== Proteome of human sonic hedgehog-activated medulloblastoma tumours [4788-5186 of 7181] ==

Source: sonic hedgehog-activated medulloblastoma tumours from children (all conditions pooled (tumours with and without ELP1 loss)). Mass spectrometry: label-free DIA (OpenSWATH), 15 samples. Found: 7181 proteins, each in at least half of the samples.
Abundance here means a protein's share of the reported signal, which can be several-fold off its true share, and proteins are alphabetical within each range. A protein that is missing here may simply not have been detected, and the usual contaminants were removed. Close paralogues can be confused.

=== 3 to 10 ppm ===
ABHD6 Monoacylglycerol lipase ABHD6 [Q9BV23]
ABTB2 Ankyrin repeat and BTB/POZ domain-containing protein 2 [Q8N961]
ACSS3 Acyl-CoA synthetase short-chain family member 3, mitochondrial [Q9H6R3]
ADAM17 Disintegrin and metalloproteinase domain-containing protein 17 [P78536]
AFG2B ATPase family gene 2 protein homolog B [Q9BVQ7]
AGA N(4)-(beta-N-acetylglucosaminyl)-L-asparaginase [P20933]
AKAP1 A-kinase anchor protein 1, mitochondrial [Q92667]
AKT2 RAC-beta serine/threonine-protein kinase [P31751]
ALG1 Chitobiosyldiphosphodolichol beta-mannosyltransferase [Q9BT22]
ANKRD11 Ankyrin repeat domain-containing protein 11 [Q6UB99]
ARFGEF2 Brefeldin A-inhibited guanine nucleotide-exchange protein 2 [Q9Y6D5]
ARHGEF18 Rho guanine nucleotide exchange factor 18 [Q6ZSZ5]
ARHGEF6 Rho guanine nucleotide exchange factor 6 [Q15052]
ARL15 ADP-ribosylation factor-like protein 15 [Q9NXU5]
ARMC9 LisH domain-containing protein ARMC9 [Q7Z3E5]
ARMCX1 Armadillo repeat-containing X-linked protein 1 [Q9P291]
ATP5IF1 ATPase inhibitor, mitochondrial [Q9UII2]
ATP6AP2 Renin receptor [O75787]
ATP6V0A2 V-type proton ATPase 116 kDa subunit a 2 [Q9Y487]
ATPAF1 ATP synthase mitochondrial F1 complex assembly factor 1 [Q5TC12]
B3GLCT Beta-1,3-glucosyltransferase [Q6Y288]
B4GAT1 Beta-1,4-glucuronyltransferase 1 [O43505]
BARHL1 BarH-like 1 homeobox protein [Q9BZE3]
BCKDK Branched-chain alpha-ketoacid dehydrogenase kinase [O14874]
BCL11A BCL11 transcription factor A [Q9H165]
BCL2 Apoptosis regulator Bcl-2 [P10415]
BCL2L1 Bcl-2-like protein 1 [Q07817]
BCL9L B-cell CLL/lymphoma 9-like protein [Q86UU0]
BEND5 BEN domain-containing protein 5 [Q7L4P6]
BLOC1S4 Biogenesis of lysosome-related organelles complex 1 subunit 4 [Q9NUP1]
BMP2K BMP-2-inducible protein kinase [Q9NSY1]
BNIP1 Vesicle transport protein SEC20 [Q12981]
BOC Brother of CDO [Q9BWV1]
BORCS5 BLOC-1-related complex subunit 5 [Q969J3]
BORCS6 BLOC-1-related complex subunit 6 [Q96GS4]
BRD1 Bromodomain-containing protein 1 [O95696]
BRD9 Bromodomain-containing protein 9 [Q9H8M2]
BRI3BP BRI3-binding protein [Q8WY22]
BSDC1 BSD domain-containing protein 1 [Q9NW68]
BTD Biotinidase [P43251]
C1orf52 UPF0690 protein C1orf52 [Q8N6N3]
C2orf69 Mitochondrial protein C2orf69 [Q8N8R5]
C3orf38 Uncharacterized protein C3orf38 [Q5JPI3]
C5orf22 UPF0489 protein C5orf22 [Q49AR2]
C5orf24 UPF0461 protein C5orf24 [Q7Z6I8]
CA3 Carbonic anhydrase 3 [P07451]
CAMKK2 Calcium/calmodulin-dependent protein kinase kinase 2 [Q96RR4]
CAMLG Guided entry of tail-anchored proteins factor CAMLG [P49069]
CAPN7 Calpain-7 [Q9Y6W3]
CASP2 Caspase-2 [P42575]
CASP7 Caspase-7 [P55210]
CCDC134 Coiled-coil domain-containing protein 134 [Q9H6E4]
CCDC51 Mitochondrial potassium channel [Q96ER9]
CCDC90B Coiled-coil domain-containing protein 90B, mitochondrial [Q9GZT6]
CCDC97 Coiled-coil domain-containing protein 97 [Q96F63]
CCNL1 Cyclin-L1 [Q9UK58]
CCP110 Centriolar coiled-coil protein of 110 kDa [O43303]
CD151 CD151 antigen [P48509]
CD99L2 CD99 antigen-like protein 2 [Q8TCZ2]
CDC27 Cell division cycle protein 27 homolog [P30260]
CDH11 Cadherin-11 [P55287]
CDK13 Cyclin-dependent kinase 13 [Q14004]
CENPC Centromere protein C [Q03188]
CEP290 Centrosomal protein of 290 kDa [O15078]
CEP43 Centrosomal protein 43 [O95684]
CEP44 Centrosomal protein of 44 kDa [Q9C0F1]
CEP68 Centrosomal protein of 68 kDa [Q76N32]
CFAP36 Cilia- and flagella-associated protein 36 [Q96G28]
CFAP410 Cilia- and flagella-associated protein 410 [O43822]
CHAF1A Chromatin assembly factor 1 subunit A [Q13111]
CHAF1B Chromatin assembly factor 1 subunit B [Q13112]
CHMP2B Charged multivesicular body protein 2b [Q9UQN3]
CHRAC1 Chromatin accessibility complex protein 1 [Q9NRG0]
CHTOP Chromatin target of PRMT1 protein [Q9Y3Y2]
CIP2A Protein CIP2A [Q8TCG1]
CLCN6 H(+)/Cl(-) exchange transporter 6 [P51797]
CNOT11 CCR4-NOT transcription complex subunit 11 [Q9UKZ1]
CNOT4 CCR4-NOT transcription complex subunit 4 [O95628]
COG8 Conserved oligomeric Golgi complex subunit 8 [Q96MW5]
COMMD4 COMM domain-containing protein 4 [Q9H0A8]
COQ8B Atypical kinase COQ8B, mitochondrial [Q96D53]
CPN2 Carboxypeptidase N subunit 2 [P22792]
CPS1 Carbamoyl-phosphate synthase [ammonia], mitochondrial [P31327]
CRELD2 Protein disulfide isomerase CRELD2 [Q6UXH1]
CRYBG1 Beta/gamma crystallin domain-containing protein 1 [Q9Y4K1]
CTNNBIP1 Beta-catenin-interacting protein 1 [Q9NSA3]
DCAF11 DDB1- and CUL4-associated factor 11 [Q8TEB1]
DCAF5 DDB1- and CUL4-associated factor 5 [Q96JK2]
DDX41 Probable ATP-dependent RNA helicase DDX41 [Q9UJV9]
DDX51 ATP-dependent RNA helicase DDX51 [Q8N8A6]
DDX54 ATP-dependent RNA helicase DDX54 [Q8TDD1]
DDX56 Probable ATP-dependent RNA helicase DDX56 [Q9NY93]
DEGS1 Sphingolipid delta(4)-desaturase DES1 [O15121]
DHRS7B Dehydrogenase/reductase SDR family member 7B [Q6IAN0]
DICER1 Endoribonuclease Dicer [Q9UPY3]
DNAJA4 DnaJ homolog subfamily A member 4 [Q8WW22]
DNAJB2 DnaJ homolog subfamily B member 2 [P25686]
DNAJC6 Auxilin [O75061]
DPM3 Dolichol-phosphate mannosyltransferase subunit 3 [Q9P2X0]
DPP9 Dipeptidyl peptidase 9 [Q86TI2]
DPYD Dihydropyrimidine dehydrogenase [NADP(+)] [Q12882]
DTD2 D-aminoacyl-tRNA deacylase 2 [Q96FN9]
DTX3L E3 ubiquitin-protein ligase DTX3L [Q8TDB6]
DVL3 Segment polarity protein dishevelled homolog DVL-3 [Q92997]
DXO Decapping and exoribonuclease protein [O77932]
DYRK1A Dual specificity tyrosine-phosphorylation-regulated kinase 1A [Q13627]
EFNB3 Ephrin-B3 [Q15768]
EMC10 ER membrane protein complex subunit 10 [Q5UCC4]
EMILIN2 EMILIN-2 [Q9BXX0]
EPN2 Epsin-2 [O95208]
EPPK1/PLEC Epiplakin [P58107]
ERCC4 DNA repair endonuclease XPF [Q92889]
ESS2 Splicing factor ESS-2 homolog [Q96DF8]
EXTL2 Exostosin-like 2 [Q9UBQ6]
FADD FAS-associated death domain protein [Q13158]
FAHD2B/FAHD2A Oxaloacetate tautomerase FAHD2B, mitochondrial [Q6P2I3]
FAM20B Glycosaminoglycan xylosylkinase [O75063]
FAM98C Protein FAM98C [Q17RN3]
FANCI Fanconi anemia group I protein [Q9NVI1]
FASTKD5 FAST kinase domain-containing protein 5, mitochondrial [Q7L8L6]
FBXO3 F-box only protein 3 [Q9UK99]
FBXO41 F-box only protein 41 [Q8TF61]
FCHO2 F-BAR domain only protein 2 [Q0JRZ9]
FHL3 Four and a half LIM domains protein 3 [Q13643]
FLCN Folliculin [Q8NFG4]
FOLR2 Folate receptor beta [P14207]
FRMD4A FERM domain-containing protein 4A [Q9P2Q2]
GAN Gigaxonin [Q9H2C0]
GET1 Guided entry of tail-anchored proteins factor 1 [O00258]
GGPS1 Geranylgeranyl pyrophosphate synthase [O95749]
GGT1 Glutathione hydrolase 1 proenzyme [P19440]
GGT7 Glutathione hydrolase 7 [Q9UJ14]
GHDC GH3 domain-containing protein [Q8N2G8]
GNB1L Guanine nucleotide-binding protein subunit beta-like protein 1 [Q9BYB4]
GOLGA5 Golgin subfamily A member 5 [Q8TBA6]
GOSR1 Golgi SNAP receptor complex member 1 [O95249]
GPM6B Neuronal membrane glycoprotein M6-b [Q13491]
GPRIN3 G protein-regulated inducer of neurite outgrowth 3 [Q6ZVF9]
GRIA2 Glutamate receptor 2 [P42262]
GSTZ1 Maleylacetoacetate isomerase [O43708]
GTF2E1 General transcription factor IIE subunit 1 [P29083]
GTF2E2 Transcription initiation factor IIE subunit beta [P29084]
GTF2H2 General transcription factor IIH subunit 2 [Q13888]
GTF2H4 General transcription factor IIH subunit 4 [Q92759]
GTPBP3 5-taurinomethyluridine-[tRNA] synthase subunit GTPB3, mitochondrial [Q969Y2]
HAAO 3-hydroxyanthranilate 3,4-dioxygenase [P46952]
HABP2 Factor VII-activating protease [Q14520]
HACD2 Very-long-chain (3R)-3-hydroxyacyl-CoA dehydratase 2 [Q6Y1H2]
HCFC2 Host cell factor 2 [Q9Y5Z7]
HEATR5B HEAT repeat-containing protein 5B [Q9P2D3]
HID1 Protein HID1 [Q8IV36]
HIRA Protein HIRA [P54198]
HPS6 BLOC-2 complex member HPS6 [Q86YV9]
HSPB6 Heat shock protein beta-6 [O14558]
HVCN1 Voltage-gated hydrogen channel 1 [Q96D96]
ICAM1 Intercellular adhesion molecule 1 [P05362]
IFT74 Intraflagellar transport protein 74 homolog [Q96LB3]
IGF1R Insulin-like growth factor 1 receptor [P08069]
IGF2 Insulin-like growth factor 2 [P01344]
IGHV3-15 Immunoglobulin heavy variable 3-15 [A0A0B4J1V0]
IGHV3-49 Immunoglobulin heavy variable 3-49 [A0A0A0MS15]
IGLV3-19 Immunoglobulin lambda variable 3-19 [P01714]
IGSF21 Immunoglobulin superfamily member 21 [Q96ID5]
IMPACT Protein IMPACT [Q9P2X3]
INSR Insulin receptor [P06213]
INTS14 Integrator complex subunit 14 [Q96SY0]
INTS8 Integrator complex subunit 8 [Q75QN2]
ISCA1 Iron-sulfur cluster assembly 1 homolog, mitochondrial [Q9BUE6]
ISCU Iron-sulfur cluster assembly enzyme ISCU [Q9H1K1]
ITCH E3 ubiquitin-protein ligase Itchy homolog [Q96J02]
ITFG2 KICSTOR complex protein ITFG2 [Q969R8]
JAM2 Junctional adhesion molecule B [P57087]
JMY Junction-mediating and -regulatory protein [Q8N9B5]
KBTBD6 Kelch repeat and BTB domain-containing protein 6 [Q86V97]
KBTBD7 Kelch repeat and BTB domain-containing protein 7 [Q8WVZ9]
KDELR1 ER lumen protein-retaining receptor 1 [P24390]
KHDRBS2 KH domain-containing, RNA-binding, signal transduction-associated protein 2 [Q5VWX1]
KIAA1191 Putative monooxygenase p33MONOX [Q96A73]
KIDINS220 Kinase D-interacting substrate of 220 kDa [Q9ULH0]
KIF4A Chromosome-associated kinesin KIF4A [O95239]
KIRREL1 Kin of IRRE-like protein 1 [Q96J84]
L3MBTL3 Lethal(3)malignant brain tumor-like protein 3 [Q96JM7]
LDB1 LIM domain-binding protein 1 [Q86U70]
LGALS9B Galectin-9B [Q3B8N2]
LHFPL2 LHFPL tetraspan subfamily member 2 protein [Q6ZUX7]
LIMCH1 LIM and calponin homology domains-containing protein 1 [Q9UPQ0]
LIPA Lysosomal acid lipase/cholesteryl ester hydrolase [P38571]
LRRC4B Leucine-rich repeat-containing protein 4B [Q9NT99]
LRRC8A Volume-regulated anion channel subunit LRRC8A [Q8IWT6]
LSAMP Limbic system-associated membrane protein [Q13449]
MAN2A1 Alpha-mannosidase 2 [Q16706]
MAP3K7 Mitogen-activated protein kinase kinase kinase 7 [O43318]
MAPKAPK2 MAP kinase-activated protein kinase 2 [P49137]
MBD2 Methyl-CpG-binding domain protein 2 [Q9UBB5]
MCC Colorectal mutant cancer protein [P23508]
MDK Midkine [P21741]
MED16 Mediator of RNA polymerase II transcription subunit 16 [Q9Y2X0]
METTL1 tRNA (guanine-N(7)-)-methyltransferase [Q9UBP6]
METTL9 Protein-L-histidine N-pros-methyltransferase [Q9H1A3]
MFAP4 Microfibril-associated glycoprotein 4 [P55083]
MICALL2 MICAL-like protein 2 [Q8IY33]
MIER1 Mesoderm induction early response protein 1 [Q8N108]
MLYCD Malonyl-CoA decarboxylase, mitochondrial [O95822]
MPHOSPH6 M-phase phosphoprotein 6 [Q99547]
MRPL10 Large ribosomal subunit protein uL10m [Q7Z7H8]
MRPL21 Large ribosomal subunit protein bL21m [Q7Z2W9]
MRPL55 Large ribosomal subunit protein mL55 [Q7Z7F7]
MRPS18A Large ribosomal subunit protein mL66 [Q9NVS2]
MRPS28 Small ribosomal subunit protein bS1m [Q9Y2Q9]
MRRF Ribosome-recycling factor, mitochondrial [Q96E11]
MSANTD2 Myb/SANT-like DNA-binding domain-containing protein 2 [Q6P1R3]
MSL1 Male-specific lethal 1 homolog [Q68DK7]
MT-ND2 NADH-ubiquinone oxidoreductase chain 2 [P03891]
MTARC2 Mitochondrial amidoxime reducing component 2 [Q969Z3]
MTHFD1L Monofunctional C1-tetrahydrofolate synthase, mitochondrial [Q6UB35]
MTMR14 Phosphatidylinositol-3,5-bisphosphate 3-phosphatase MTMR14 [Q8NCE2]
MTMR3 Phosphatidylinositol-3,5-bisphosphate 3-phosphatase MTMR3 [Q13615]
MTR Methionine synthase [Q99707]
MVK Mevalonate kinase [Q03426]
MX2 Interferon-induced GTP-binding protein Mx2 [P20592]
MZT2B Mitotic-spindle organizing protein 2B [Q6NZ67]
NAA35 N-alpha-acetyltransferase 35, NatC auxiliary subunit [Q5VZE5]
NCAM2 Neural cell adhesion molecule 2 [O15394]
NCAPH2 Condensin-2 complex subunit H2 [Q6IBW4]
NCKIPSD NCK-interacting protein with SH3 domain [Q9NZQ3]
NDUFAF7 Protein arginine methyltransferase NDUFAF7, mitochondrial [Q7L592]
NDUFB7 NADH dehydrogenase [ubiquinone] 1 beta subcomplex subunit 7 [P17568]
NDUFC2-KCTD14 NADH dehydrogenase [ubiquinone] 1 subunit C2, isoform 2 [E9PQ53]
NEFL Neurofilament light polypeptide [P07196]
NEUROD1 Neurogenic differentiation factor 1 [Q13562]
NF2 Merlin [P35240]
NFXL1 NF-X1-type zinc finger protein NFXL1 [Q6ZNB6]
NHERF2 Na(+)/H(+) exchange regulatory cofactor NHE-RF2 [Q15599]
NIBAN1 Protein Niban 1 [Q9BZQ8]
NIP7 60S ribosome subunit biogenesis protein NIP7 homolog [Q9Y221]
NKIRAS2 NF-kappa-B inhibitor-interacting Ras-like protein 2 [Q9NYR9]
NOC3L Nucleolar complex protein 3 homolog [Q8WTT2]
NR2C2AP Nuclear receptor 2C2-associated protein [Q86WQ0]
NR2F6 Nuclear receptor subfamily 2 group F member 6 [P10588]
NRP1 Neuropilin-1 [O14786]
NSMCE3 Non-structural maintenance of chromosomes element 3 homolog [Q96MG7]
NUB1 NEDD8 ultimate buster 1 [Q9Y5A7]
NUFIP2 FMR1-interacting protein NUFIP2 [Q7Z417]
OGDHL 2-oxoglutarate dehydrogenase-like, mitochondrial [Q9ULD0]
OGFOD1 Prolyl 3-hydroxylase OGFOD1 [Q8N543]
OPTN Optineurin [Q96CV9]
OSBPL3 Oxysterol-binding protein-related protein 3 [Q9H4L5]
P0DOX3 Immunoglobulin delta heavy chain
PALS2 Protein PALS2 [Q9NZW5]
PARVB Beta-parvin [Q9HBI1]
PCYT2 Ethanolamine-phosphate cytidylyltransferase [Q99447]
PDPK1 3-phosphoinositide-dependent protein kinase 1 [O15530]
PDZD11 PDZ domain-containing protein 11 [Q5EBL8]
PHF23 PHD finger protein 23 [Q9BUL5]
PIGN GPI ethanolamine phosphate transferase 1 [O95427]
PIP4P1 Type 1 phosphatidylinositol 4,5-bisphosphate 4-phosphatase [Q86T03]
PIP4P2 Type 2 phosphatidylinositol 4,5-bisphosphate 4-phosphatase [Q8N4L2]
PIP5K1C Phosphatidylinositol 4-phosphate 5-kinase type-1 gamma [O60331]
PLA2G4A Cytosolic phospholipase A2 [P47712]
PLCL1 Inactive phospholipase C-like protein 1 [Q15111]
PNKD Probable thioesterase PNKD [Q8N490]
PNPLA2 Patatin-like phospholipase domain-containing protein 2 [Q96AD5]
POLE3 DNA polymerase epsilon subunit 3 [Q9NRF9]
POLR2F DNA-directed RNA polymerases I, II, and III subunit RPABC2 [P61218]
POLR2M DNA-directed RNA polymerase II subunit GRINL1A, isoforms 4/5 [Q6EEV4]
POMGNT2 Protein O-linked-mannose beta-1,4-N-acetylglucosaminyltransferase 2 [Q8NAT1]
POMP Proteasome maturation protein [Q9Y244]
POP7 Ribonuclease P protein subunit p20 [O75817]
PPP4R3B Serine/threonine-protein phosphatase 4 regulatory subunit 3B [Q5MIZ7]
PRMT2 Protein arginine N-methyltransferase 2 [P55345]
PRPF18 Pre-mRNA-splicing factor 18 [Q99633]
PRPF40B Pre-mRNA-processing factor 40 homolog B [Q6NWY9]
PRRC2B Protein PRRC2B [Q5JSZ5]
PSEN1 Presenilin-1 [P49768]
PSMB10 Proteasome subunit beta type-10 [P40306]
PSMG2 Proteasome assembly chaperone 2 [Q969U7]
PSMG3 Proteasome assembly chaperone 3 [Q9BT73]
PTP4A2 Protein tyrosine phosphatase type IVA 2 [Q12974]
PTPN6 Tyrosine-protein phosphatase non-receptor type 6 [P29350]
PTPRK Receptor-type tyrosine-protein phosphatase kappa [Q15262]
PTRH2 Peptidyl-tRNA hydrolase 2, mitochondrial [Q9Y3E5]
PTTG1IP Pituitary tumor-transforming gene 1 protein-interacting protein [P53801]
PTX3 Pentraxin-related protein PTX3 [P26022]
QSOX2 Sulfhydryl oxidase 2 [Q6ZRP7]
RAB3D Ras-related protein Rab-3D [O95716]
RAB4B Ras-related protein Rab-4B [P61018]
RAB9B Ras-related protein Rab-9B [Q9NP90]
RABGAP1L Rab GTPase-activating protein 1-like [Q5R372]
RAD9A Cell cycle checkpoint control protein RAD9A [Q99638]
RASSF2 Ras association domain-containing protein 2 [P50749]
RB1CC1 RB1-inducible coiled-coil protein 1 [Q8TDY2]
RBKS Ribokinase [Q9H477]
RBMS1 RNA-binding motif, single-stranded-interacting protein 1 [P29558]
RFT1 Man(5)GlcNAc(2)-PP-dolichol translocation protein RFT1 [Q96AA3]
RGPD1 RANBP2-like and GRIP domain-containing protein 1 [P0DJD0]
RILPL1 RILP-like protein 1 [Q5EBL4]
RINT1 RAD50-interacting protein 1 [Q6NUQ1]
RIPK1 Receptor-interacting serine/threonine-protein kinase 1 [Q13546]
RIPOR2 Rho family-interacting cell polarization regulator 2 [Q9Y4F9]
RND3 Rho-related GTP-binding protein RhoE [P61587]
RNF170 E3 ubiquitin-protein ligase RNF170 [Q96K19]
ROGDI Protein rogdi homolog [Q9GZN7]
RPL13A Large ribosomal subunit protein uL13 [P40429]
RRP15 RRP15-like protein [Q9Y3B9]
RWDD4 RWD domain-containing protein 4 [Q6NW29]
S100A16 Protein S100-A16 [Q96FQ6]
SELENON Selenoprotein N [Q9NZV5]
SERPINA7 Thyroxine-binding globulin [P05543]
SERPINB7 Serpin B7 [O75635]
SETD2 Histone-lysine N-methyltransferase SETD2 [Q9BYW2]
SFXN4 Sideroflexin-4 [Q6P4A7]
SH2B1 SH2B adapter protein 1 [Q9NRF2]
SHOC2 Leucine-rich repeat protein SHOC-2 [Q9UQ13]
SHROOM3 Protein Shroom3 [Q8TF72]
SIRT3 NAD-dependent protein deacetylase sirtuin-3, mitochondrial [Q9NTG7]
SLC27A3 Long-chain fatty acid transport protein 3 [Q5K4L6]
SLC27A4 Long-chain fatty acid transport protein 4 [Q6P1M0]
SLC30A7 Zinc transporter 7 [Q8NEW0]
SLC33A1 Acetyl-coenzyme A transporter 1 [O00400]
SLC39A7 Zinc transporter SLC39A7 [Q92504]
SLC7A1 High affinity cationic amino acid transporter 1 [P30825]
SLMAP Sarcolemmal membrane-associated protein [Q14BN4]
SNX8 Sorting nexin-8 [Q9Y5X2]
SOX9 Transcription factor SOX-9 [P48436]
SP3 Transcription factor Sp3 [Q02447]
SPARCL1 SPARC-like protein 1 [Q14515]
SPC25 Kinetochore protein Spc25 [Q9HBM1]
SRL Sarcalumenin [Q86TD4]
STK11IP Serine/threonine-protein kinase 11-interacting protein [Q8N1F8]
STK26 Serine/threonine-protein kinase 26 [Q9P289]
STK38 Serine/threonine-protein kinase 38 [Q15208]
STRIP2 Striatin-interacting protein 2 [Q9ULQ0]
STX10 Syntaxin-10 [O60499]
SUFU Suppressor of fused homolog [Q9UMX1]
SUOX Sulfite oxidase, mitochondrial [P51687]
SV2A Synaptic vesicle glycoprotein 2A [Q7L0J3]
SYNPO2 Synaptopodin-2 [Q9UMS6]
TAF9B Transcription initiation factor TFIID subunit 9B [Q9HBM6]
TAOK2 Serine/threonine-protein kinase TAO2 [Q9UL54]
TBC1D1 TBC1 domain family member 1 [Q86TI0]
TBC1D9 TBC1 domain family member 9 [Q6ZT07]
TBXAS1 Thromboxane-A synthase [P24557]
TCP11L1 T-complex protein 11-like protein 1 [Q9NUJ3]
TGOLN2 Trans-Golgi network integral membrane protein 2 [O43493]
THADA tRNA (32-2'-O)-methyltransferase regulator THADA [Q6YHU6]
THAP11 THAP domain-containing protein 11 [Q96EK4]
TIMM29 Mitochondrial import inner membrane translocase subunit Tim29 [Q9BSF4]
TJP2 Tight junction protein 2 [Q9UDY2]
TM7SF2 Delta(14)-sterol reductase TM7SF2 [O76062]
TMED1 Transmembrane emp24 domain-containing protein 1 [Q13445]
TMEM167A Protein kish-A [Q8TBQ9]
TMEM245 Transmembrane protein 245 [Q9H330]
TNRC6B Trinucleotide repeat-containing gene 6B protein [Q9UPQ9]
TNS2 Tensin-2 [Q63HR2]
TOE1 Target of EGR1 protein 1 [Q96GM8]
TOPBP1 DNA topoisomerase 2-binding protein 1 [Q92547]
TP53BP2 Apoptosis-stimulating of p53 protein 2 [Q13625]
TRAPPC13 Trafficking protein particle complex subunit 13 [A5PLN9]
TRAPPC9 Trafficking protein particle complex subunit 9 [Q96Q05]
TRIM13 E3 ubiquitin-protein ligase TRIM13 [O60858]
TRIOBP TRIO and F-actin-binding protein [Q9H2D6]
TRIP11 Thyroid receptor-interacting protein 11 [Q15643]
TUBGCP4 Gamma-tubulin complex component 4 [Q9UGJ1]
TXNDC15 Thioredoxin domain-containing protein 15 [Q96J42]
UBE2B Ubiquitin-conjugating enzyme E2 B [P63146]
UBE2H Ubiquitin-conjugating enzyme E2 H [P62256]
UBE2S Ubiquitin-conjugating enzyme E2 S [Q16763]
UBL7 Ubiquitin-like protein 7 [Q96S82]
UBR3 E3 ubiquitin-protein ligase UBR3 [Q6ZT12]
UPF3B Regulator of nonsense transcripts 3B [Q9BZI7]
UQCC3 Ubiquinol-cytochrome-c reductase complex assembly factor 3 [Q6UW78]
USE1 Vesicle transport protein USE1 [Q9NZ43]
USP34 Ubiquitin carboxyl-terminal hydrolase 34 [Q70CQ2]
UTP3 Something about silencing protein 10 [Q9NQZ2]
UXT Protein UXT [Q9UBK9]
VAMP7 Vesicle-associated membrane protein 7 [P51809]
VANGL2 Vang-like protein 2 [Q9ULK5]
VPS13A Intermembrane lipid transfer protein VPS13A [Q96RL7]
VPS41 Vacuolar protein sorting-associated protein 41 homolog [P49754]
VSNL1 Visinin-like protein 1 [P62760]
WASH3P Putative WAS protein family homolog 3 [C4AMC7]
WASH4P Putative WAS protein family homolog 4 [A8MWX3]
WBP4 WW domain-binding protein 4 [O75554]
WDR45 WD repeat domain phosphoinositide-interacting protein 4 [Q9Y484]
WDR45B WD repeat domain phosphoinositide-interacting protein 3 [Q5MNZ6]
WDR89 WD repeat-containing protein 89 [Q96FK6]
XIAP E3 ubiquitin-protein ligase XIAP [P98170]
ZC3HAV1L Zinc finger CCCH-type antiviral protein 1-like [Q96H79]
ZCCHC17 Zinc finger CCHC domain-containing protein 17 [Q9NP64]
ZHX2 Zinc fingers and homeoboxes protein 2 [Q9Y6X8]
ZMAT2 Zinc finger matrin-type protein 2 [Q96NC0]
ZMIZ1 Zinc finger MIZ domain-containing protein 1 [Q9ULJ6]
ZNF318 Zinc finger protein 318 [Q5VUA4]
ZNF521 Zinc finger protein 521 [Q96K83]
ZNF622 Cytoplasmic 60S subunit biogenesis factor ZNF622 [Q969S3]
ZNF8 Zinc finger protein 8 [P17098]
ZNF830 Zinc finger protein 830 [Q96NB3]
ZNG1B Zinc-regulated GTPase metalloprotein activator 1B [Q8IUF1]
ZWILCH Protein zwilch homolog [Q9H900]